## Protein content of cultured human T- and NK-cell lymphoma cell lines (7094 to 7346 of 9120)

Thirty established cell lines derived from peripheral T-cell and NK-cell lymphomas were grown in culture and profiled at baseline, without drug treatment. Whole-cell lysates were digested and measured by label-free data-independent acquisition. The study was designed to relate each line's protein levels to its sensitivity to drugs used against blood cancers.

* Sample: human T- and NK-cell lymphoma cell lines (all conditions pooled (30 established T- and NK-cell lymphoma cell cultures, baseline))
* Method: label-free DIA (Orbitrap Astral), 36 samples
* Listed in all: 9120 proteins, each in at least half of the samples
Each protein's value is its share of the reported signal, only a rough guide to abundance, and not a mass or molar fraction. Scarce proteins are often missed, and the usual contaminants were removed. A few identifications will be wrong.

rank	gene	protein	amount (ppm)	seen_in
7094	ZNF804B	Zinc finger protein 804B	4.4	31/36
7095	DGKE	Diacylglycerol kinase epsilon	4.4	35/36
7096	LDAF1	Lipid droplet assembly factor 1	4.4	24/36
7097	RTKN	Rhotekin	4.4	28/36
7098	CLCN7	H(+)/Cl(-) exchange transporter 7	4.4	36/36
7099	SLC9A6	Sodium/hydrogen exchanger 6	4.4	36/36
7100	ADAT1	tRNA-specific adenosine deaminase 1	4.4	36/36
7101	TAPBPL	Tapasin-related protein	4.4	36/36
7102	TSC22D3	TSC22 domain family protein 3	4.4	26/36
7103	USP12	Ubiquitin carboxyl-terminal hydrolase 12	4.4	36/36
7104	TRMT44	Probable tRNA (uracil-O(2)-)-methyltransferase	4.4	36/36
7105	RCBTB1	RCC1 and BTB domain-containing protein 1	4.4	36/36
7106	ZNF302	Zinc finger protein 302	4.4	24/36
7107	ZSWIM7	Zinc finger SWIM domain-containing protein 7	4.4	33/36
7108	PTS	6-pyruvoyl tetrahydrobiopterin synthase	4.4	29/36
7109	TMPPE	Transmembrane protein with metallophosphoesterase domain	4.4	36/36
7110	HYCC2	Hyccin 2	4.4	36/36
7111	ADAM8	Disintegrin and metalloproteinase domain-containing protein 8	4.4	29/36
7112	TAB3	TGF-beta-activated kinase 1 and MAP3K7-binding protein 3	4.4	35/36
7113	BNIP3L	BCL2/adenovirus E1B 19 kDa protein-interacting protein 3-like	4.4	35/36
7114	LIN52	Protein lin-52 homolog	4.4	36/36
7115	ALG10/ALG10B	Dol-P-Glc:Glc(2)Man(9)GlcNAc(2)-PP-Dol alpha-1,2-glucosyltransferase	4.4	35/36
7116	TTLL5	Tubulin polyglutamylase TTLL5	4.4	35/36
7117	RCBTB2	RCC1 and BTB domain-containing protein 2	4.4	33/36
7118	SLC16A7	Monocarboxylate transporter 2	4.4	33/36
7119	MTFR1L	Mitochondrial fission regulator 1-like	4.3	36/36
7120	ZCCHC24	Zinc finger CCHC domain-containing protein 24	4.3	19/36
7121	SERINC3	Serine incorporator 3	4.3	36/36
7122	RNF138	E3 ubiquitin-protein ligase RNF138	4.3	36/36
7123	IL10RB	Interleukin-10 receptor subunit beta	4.3	36/36
7124	LRP8	Low-density lipoprotein receptor-related protein 8	4.3	36/36
7125	FAM169A	Soluble lamin-associated protein of 75 kDa	4.3	25/36
7126	ATF2	Cyclic AMP-dependent transcription factor ATF-2	4.3	36/36
7127	RAB40C	Ras-related protein Rab-40C	4.3	36/36
7128	TMEM11	Transmembrane protein 11, mitochondrial	4.3	36/36
7129	ZFYVE21	Zinc finger FYVE domain-containing protein 21	4.3	36/36
7130	DHRS7B	Dehydrogenase/reductase SDR family member 7B	4.3	36/36
7131	ADAM19	Disintegrin and metalloproteinase domain-containing protein 19	4.3	24/36
7132	FCSK	L-fucose kinase	4.3	36/36
7133	ITM2C	Integral membrane protein 2C	4.3	27/36
7134	MAPDA	N6-Methyl-AMP deaminase	4.3	34/36
7135	DEPDC1B	DEP domain-containing protein 1B	4.3	36/36
7136	SPATA13	Spermatogenesis-associated protein 13	4.3	35/36
7137	IFNGR1	Interferon gamma receptor 1	4.3	36/36
7138	BIN3	Bridging integrator 3	4.3	35/36
7139	COX20	Cytochrome c oxidase assembly protein COX20, mitochondrial	4.3	32/36
7140	TSNARE1	t-SNARE domain-containing protein 1	4.3	26/36
7141	USP43	Ubiquitin carboxyl-terminal hydrolase 43	4.3	29/36
7142	LYRM1	LYR motif-containing protein 1	4.3	36/36
7143	RWDD2B	RWD domain-containing protein 2B	4.3	36/36
7144	SLC25A12	Electrogenic aspartate/glutamate antiporter SLC25A12, mitochondrial	4.3	36/36
7145	TOMM22	Mitochondrial import receptor subunit TOM22 homolog	4.3	36/36
7146	MAPK7	Mitogen-activated protein kinase 7	4.3	36/36
7147	INO80B	INO80 complex subunit B	4.3	36/36
7148	MCOLN2	Mucolipin-2	4.3	22/36
7149	IRF1	Interferon regulatory factor 1	4.3	35/36
7150	ZNF410	Zinc finger protein 410	4.3	36/36
7151	MMGT1	ER membrane protein complex subunit 5	4.3	36/36
7152	DNAJC11	DnaJ homolog subfamily C member 11	4.2	36/36
7153	STARD13	StAR-related lipid transfer protein 13	4.2	29/36
7154	TGIF1	Homeobox protein TGIF1	4.2	36/36
7155	TANC1	Protein TANC1	4.2	32/36
7156	STIM2	Stromal interaction molecule 2	4.2	36/36
7157	RYR2	Ryanodine receptor 2	4.2	36/36
7158	PUSL1	tRNA pseudouridine synthase-like 1	4.2	36/36
7159	EBAG9	Receptor-binding cancer antigen expressed on SiSo cells	4.2	36/36
7160	ITM2A	Integral membrane protein 2A	4.2	29/36
7161	CDKN2D	Cyclin-dependent kinase 4 inhibitor D	4.2	36/36
7162	ITFG1	T-cell immunomodulatory protein	4.2	36/36
7163	PAPOLB	Poly(A) polymerase beta	4.2	33/36
7164	MYO1C	Unconventional myosin-Ic	4.2	36/36
7165	HECA	Headcase protein homolog	4.2	36/36
7166	PDF	Peptide deformylase, mitochondrial	4.2	36/36
7167	ATAD3B	ATPase family AAA domain-containing protein 3B	4.2	35/36
7168	FOXP1	Forkhead box protein P1	4.2	36/36
7169	SZT2	KICSTOR complex protein SZT2	4.2	36/36
7170	ZBTB2	Zinc finger and BTB domain-containing protein 2	4.2	28/36
7171	ZNF131	Zinc finger protein 131	4.2	36/36
7172	TRIM34	E3 ubiquitin-protein ligase TRIM34	4.2	34/36
7173	CASKIN2	Caskin-2	4.2	35/36
7174	KIF5A	Kinesin heavy chain isoform 5A	4.2	34/36
7175	KCTD15	BTB/POZ domain-containing protein KCTD15	4.2	23/36
7176	KAT2B	Histone acetyltransferase KAT2B	4.2	36/36
7177	TMCO6	Transmembrane and coiled-coil domain-containing protein 6	4.2	36/36
7178	RAD51B	DNA repair protein RAD51 homolog 2	4.2	36/36
7179	PBX2	Pre-B-cell leukemia transcription factor 2	4.2	36/36
7180	CSPP1	Centrosome and spindle pole-associated protein 1	4.2	36/36
7181	PACSIN1	Protein kinase C and casein kinase substrate in neurons protein 1	4.2	28/36
7182	ATG14	Beclin 1-associated autophagy-related key regulator	4.2	36/36
7183	DOCK4	Dedicator of cytokinesis protein 4	4.2	31/36
7184	SNAPC2	snRNA-activating protein complex subunit 2	4.2	36/36
7185	NDUFS5	NADH dehydrogenase [ubiquinone] iron-sulfur protein 5	4.2	36/36
7186	RORB	Nuclear receptor ROR-beta	4.2	28/36
7187	METTL21A	Protein N-lysine methyltransferase METTL21A	4.2	36/36
7188	BCL9	B-cell CLL/lymphoma 9 protein	4.1	36/36
7189	GBA2	Non-lysosomal glucosylceramidase	4.1	35/36
7190	WFS1	Wolframin	4.1	36/36
7191	P2RX4	P2X purinoceptor 4	4.1	36/36
7192	ARID5A	AT-rich interactive domain-containing protein 5A	4.1	33/36
7193	TMEM126A	Transmembrane protein 126A	4.1	35/36
7194	SLAMF1	Signaling lymphocytic activation molecule	4.1	18/36
7195	SUV39H1	Histone-lysine N-methyltransferase SUV39H1	4.1	36/36
7196	SOCS3	Suppressor of cytokine signaling 3	4.1	25/36
7197	CDT1	DNA replication factor Cdt1	4.1	36/36
7198	UBASH3A	Ubiquitin-associated and SH3 domain-containing protein A	4.1	26/36
7199	POM121	Nuclear envelope pore membrane protein POM 121	4.1	36/36
7200	HIPK2	Homeodomain-interacting protein kinase 2	4.1	36/36
7201	C16orf87	UPF0547 protein C16orf87	4.1	35/36
7202	MFSD10	Major facilitator superfamily domain-containing protein 10	4.1	36/36
7203	ZNF8	Zinc finger protein 8	4.1	35/36
7204	OCRL	Inositol polyphosphate 5-phosphatase OCRL	4.1	26/36
7205	IRAG2	Inositol 1,4,5-triphosphate receptor associated 2	4.1	27/36
7206	SH3TC1	SH3 domain and tetratricopeptide repeat-containing protein 1	4.1	21/36
7207	AKAP1	A-kinase anchor protein 1, mitochondrial	4.1	36/36
7208	SLC5A3	Sodium/myo-inositol cotransporter	4.1	36/36
7209	PHACTR2	Phosphatase and actin regulator 2	4.1	31/36
7210	SNX19	Sorting nexin-19	4.1	26/36
7211	SPG7	Mitochondrial inner membrane m-AAA protease component paraplegin	4.1	35/36
7212	YAP1	Transcriptional coactivator YAP1	4.1	28/36
7213	TICRR	Treslin	4.1	36/36
7214	ARL4C	ADP-ribosylation factor-like protein 4C	4.1	27/36
7215	NAPSA	Napsin-A	4.1	26/36
7216	ZNF737	Zinc finger protein 737	4.1	25/36
7217	DNAJC14	DnaJ homolog subfamily C member 14	4.1	36/36
7218	CHSY1	Chondroitin sulfate synthase 1	4.1	36/36
7219	MBNL2	Muscleblind-like protein 2	4.1	31/36
7220	B4GALT7	Beta-1,4-galactosyltransferase 7	4.1	36/36
7221	MFGE8	Lactadherin	4	28/36
7222	SSH1	Protein phosphatase Slingshot homolog 1	4	36/36
7223	RADX	RPA-related protein RADX	4	29/36
7224	MNT	Max-binding protein MNT	4	34/36
7225	TMEM62	Transmembrane protein 62	4	27/36
7226	SCML2	Sex comb on midleg-like protein 2	4	20/36
7227	PCMTD2	Protein-L-isoaspartate O-methyltransferase domain-containing protein 2	4	35/36
7228	PACC1	Proton-activated chloride channel	4	34/36
7229	RNF169	E3 ubiquitin-protein ligase RNF169	4	36/36
7230	RAD51D	DNA repair protein RAD51 homolog 4	4	36/36
7231	PCGF3	Polycomb group RING finger protein 3	4	36/36
7232	NR1H2	Oxysterols receptor LXR-beta	4	36/36
7233	ZNF639	Zinc finger protein 639	4	36/36
7234	FAM204A	Protein FAM204A	4	36/36
7235	TRAM2	Translocating chain-associated membrane protein 2	4	28/36
7236	BTBD9	BTB/POZ domain-containing protein 9	4	36/36
7237	TBC1D22B	TBC1 domain family member 22B	4	36/36
7238	PYURF	Protein preY, mitochondrial	4	36/36
7239	BCDIN3D	RNA 5'-monophosphate methyltransferase	4	36/36
7240	ALG9	Alpha-1,2-mannosyltransferase ALG9	4	36/36
7241	EMC9	ER membrane protein complex subunit 9	4	36/36
7242	E2F5	Transcription factor E2F5	4	34/36
7243	TDRKH	Tudor and KH domain-containing protein	4	36/36
7244	GPR15	G-protein coupled receptor 15	4	24/36
7245	TEPSIN	AP-4 complex accessory subunit Tepsin	4	36/36
7246	PISD	Phosphatidylserine decarboxylase proenzyme, mitochondrial	4	36/36
7247	PIDD1	p53-induced death domain-containing protein 1	4	36/36
7248	CHSY3	Chondroitin sulfate synthase 3	4	36/36
7249	RBKS	Ribokinase	4	35/36
7250	DYNC2I1	Cytoplasmic dynein 2 intermediate chain 1	4	36/36
7251	FRMD6	FERM domain-containing protein 6	4	33/36
7252	SLC35C1	GDP-fucose transporter 1	4	23/36
7253	BCHE	Cholinesterase	4	24/36
7254	ZNF292	Zinc finger protein 292	4	36/36
7255	RFXANK	DNA-binding protein RFXANK	4	36/36
7256	MLXIP	MLX-interacting protein	4	36/36
7257	GLIPR2	Golgi-associated plant pathogenesis-related protein 1	4	36/36
7258	AKIRIN1	Akirin-1	3.9	36/36
7259	SLC31A1	High affinity copper uptake protein 1	3.9	36/36
7260	DDX60L	Probable ATP-dependent RNA helicase DDX60-like	3.9	31/36
7261	MAPKBP1	Mitogen-activated protein kinase-binding protein 1	3.9	36/36
7262	USP40	Ubiquitin carboxyl-terminal hydrolase 40	3.9	30/36
7263	PHF20	PHD finger protein 20	3.9	36/36
7264	GGCX	Vitamin K-dependent gamma-carboxylase	3.9	33/36
7265	RASGRP2	RAS guanyl-releasing protein 2	3.9	25/36
7266	ZCCHC10	Zinc finger CCHC domain-containing protein 10	3.9	36/36
7267	IL1R2	Interleukin-1 receptor type 2	3.9	20/36
7268	SNX13	Sorting nexin-13	3.9	36/36
7269	CTNNB1	Catenin beta-1	3.9	36/36
7270	PROSER3	Proline and serine-rich protein 3	3.9	35/36
7271	ESRRA	Steroid hormone receptor ERR1	3.9	36/36
7272	NRM	Nurim	3.9	34/36
7273	COL15A1	Collagen alpha-1(XV) chain	3.9	36/36
7274	NOMO1	BOS complex subunit NOMO1	3.9	32/36
7275	SLC15A4	Solute carrier family 15 member 4	3.9	36/36
7276	ANKRD12	Ankyrin repeat domain-containing protein 12	3.9	36/36
7277	CDC42SE1	CDC42 small effector protein 1	3.9	29/36
7278	INTS6L	Integrator complex subunit 6-like	3.9	36/36
7279	STARD3	StAR-related lipid transfer protein 3	3.9	36/36
7280	PNPLA8	Calcium-independent phospholipase A2-gamma	3.9	36/36
7281	SWSAP1	ATPase SWSAP1	3.9	36/36
7282	EPC1	Enhancer of polycomb homolog 1	3.9	36/36
7283	TIAM1	Rho guanine nucleotide exchange factor TIAM1	3.9	32/36
7284	ABHD4	(Lyso)-N-acylphosphatidylethanolamine lipase	3.9	36/36
7285	NPAT	Protein NPAT	3.9	36/36
7286	SLX4IP	Protein SLX4IP	3.9	36/36
7287	RSAD1	Radical S-adenosyl methionine domain-containing protein 1, mitochondrial	3.9	36/36
7288	POLD4	DNA polymerase delta subunit 4	3.9	35/36
7289	SNX30	Sorting nexin-30	3.9	36/36
7290	SGO1	Shugoshin 1	3.9	36/36
7291	GSDMB	Gasdermin-B	3.9	34/36
7292	CHIC2	Cysteine-rich hydrophobic domain-containing protein 2	3.9	29/36
7293	DTD2	D-aminoacyl-tRNA deacylase 2	3.9	36/36
7294	KIT	Mast/stem cell growth factor receptor Kit	3.9	35/36
7295	GPAM	Glycerol-3-phosphate acyltransferase 1, mitochondrial	3.9	35/36
7296	ERCC6	DNA excision repair protein ERCC-6	3.9	36/36
7297	KDM6B	Lysine-specific demethylase 6B	3.9	26/36
7298	ZNF48	Zinc finger protein 48	3.9	35/36
7299	FAM89A	Protein FAM89A	3.9	22/36
7300	IKZF3	Zinc finger protein Aiolos	3.9	34/36
7301	THBS1	Thrombospondin-1	3.9	35/36
7302	IPPK	Inositol-pentakisphosphate 2-kinase	3.9	36/36
7303	FHIP2B	FHF complex subunit HOOK-interacting protein 2B	3.9	36/36
7304	YME1L1	ATP-dependent zinc metalloprotease YME1L1	3.9	36/36
7305	TMCO3	Transmembrane and coiled-coil domain-containing protein 3	3.8	29/36
7306	PIAS3	E3 SUMO-protein ligase PIAS3	3.8	36/36
7307	GKAP1	G kinase-anchoring protein 1	3.8	36/36
7308	LAPTM5	Lysosomal-associated transmembrane protein 5	3.8	25/36
7309	DHX58	ATP-dependent RNA helicase DHX58	3.8	33/36
7310	WDR25	WD repeat-containing protein 25	3.8	36/36
7311	TOB1	Protein Tob1	3.8	36/36
7312	TK2	Thymidine kinase 2, mitochondrial	3.8	35/36
7313	JADE3	Protein Jade-3	3.8	32/36
7314	MAP3K6	Mitogen-activated protein kinase kinase kinase 6	3.8	29/36
7315	KCT2	Keratinocyte-associated transmembrane protein 2	3.8	36/36
7316	KALRN	Kalirin	3.8	31/36
7317	COX18	Cytochrome c oxidase assembly protein COX18, mitochondrial	3.8	34/36
7318	TMEM237	Transmembrane protein 237	3.8	36/36
7319	ETAA1	Ewing's tumor-associated antigen 1	3.8	36/36
7320	ANKRD11	Ankyrin repeat domain-containing protein 11	3.8	34/36
7321	POU2F1	POU domain, class 2, transcription factor 1	3.8	36/36
7322	PRIMPOL	DNA-directed primase/polymerase protein	3.8	36/36
7323	FOXO1	Forkhead box protein O1	3.8	32/36
7324	KIF18A	Kinesin-like protein KIF18A	3.8	36/36
7325	ZNF672	Zinc finger protein 672	3.8	36/36
7326	PRMT2	Protein arginine N-methyltransferase 2	3.8	35/36
7327	MSL2	E3 ubiquitin-protein ligase MSL2	3.8	36/36
7328	COA5	Cytochrome c oxidase assembly factor 5	3.8	35/36
7329	MSRB1	Methionine-R-sulfoxide reductase B1	3.8	27/36
7330	TNFSF10	Tumor necrosis factor ligand superfamily member 10	3.8	34/36
7331	ST8SIA4	CMP-N-acetylneuraminate-poly-alpha-2,8-sialyltransferase	3.8	33/36
7332	ZNF689	Zinc finger protein 689	3.8	36/36
7333	TVP23B	Golgi apparatus membrane protein TVP23 homolog B	3.8	36/36
7334	CMAHP	Inactive cytidine monophosphate-N-acetylneuraminic acid hydroxylase	3.8	28/36
7335	TADA2B	Transcriptional adapter 2-beta	3.8	36/36
7336	OSMR	Oncostatin-M-specific receptor subunit beta	3.8	35/36
7337	RASSF7	Ras association domain-containing protein 7	3.8	36/36
7338	E2F8	Transcription factor E2F8	3.8	36/36
7339	PTPN3	Tyrosine-protein phosphatase non-receptor type 3	3.8	27/36
7340	MON1A	Vacuolar fusion protein MON1 homolog A	3.8	36/36
7341	OSCP1	Protein OSCP1	3.8	30/36
7342	ENTPD5	Nucleoside diphosphate phosphatase ENTPD5	3.8	36/36
7343	ZFAND2B	AN1-type zinc finger protein 2B	3.8	36/36
7344	VEZT	Vezatin	3.7	36/36
7345	CEP104	Centrosomal protein of 104 kDa	3.7	36/36
7346	KCTD18	BTB/POZ domain-containing protein KCTD18	3.7	36/36